Rif1 (Telomere-associated protein RIF1), Drosophila melanogaster

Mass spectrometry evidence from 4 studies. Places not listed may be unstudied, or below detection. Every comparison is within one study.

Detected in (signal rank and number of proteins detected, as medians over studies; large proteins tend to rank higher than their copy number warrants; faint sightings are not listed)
embryo: no. 1000 of 1600 (1 study)
S2R+ cells: no. 1900 of 4200 (1 study)

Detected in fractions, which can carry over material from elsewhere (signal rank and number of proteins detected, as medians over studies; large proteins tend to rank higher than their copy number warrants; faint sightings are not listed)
embryo, nuclear matrix: no. 130 of 1300 (1 study)
embryo, nucleus: no. 310 of 3600 (1 study)